## Metabolite changes from PGC-1α overexpression in Tug1-knockdown mouse podocytes

Mouse podocytes with stable CRISPR knockdown of the long noncoding RNA Tug1 were given a transgene overexpressing PGC-1α, a coactivator that drives mitochondrial biogenesis. These cells were compared with the parent knockdown clone after differentiation, using positive-mode HILIC LC-MS of amino acids and related metabolites.

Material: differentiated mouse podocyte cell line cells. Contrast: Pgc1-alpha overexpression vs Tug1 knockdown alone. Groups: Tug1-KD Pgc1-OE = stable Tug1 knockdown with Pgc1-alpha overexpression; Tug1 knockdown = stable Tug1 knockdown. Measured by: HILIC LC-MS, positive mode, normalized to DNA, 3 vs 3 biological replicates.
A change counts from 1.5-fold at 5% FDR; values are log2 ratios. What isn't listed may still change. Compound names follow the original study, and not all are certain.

Of 29 compounds compared, 2 were higher and 4 lower in “Tug1-KD Pgc1-OE” than in “Tug1 knockdown”.

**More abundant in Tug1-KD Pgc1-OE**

| compound | log2 ratio | same direction in |
| --- | --- | --- |
| Asparagine | +0.8 | 3/3 |
| Proline | +0.8 | 3/3 |

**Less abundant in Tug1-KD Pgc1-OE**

| molecule | log2 ratio | same direction in |
| --- | --- | --- |
| Citrulline | -3.5 | 3/3 |
| Carnitine | -1.7 | 3/3 |
| Ornithine | -1.3 | 3/3 |
| Acetylcholine | -1.1 | 3/3 |

Citrulline and ornithine fall with PGC-1α overexpression, along with carnitine and acetylcholine, while asparagine and proline rise.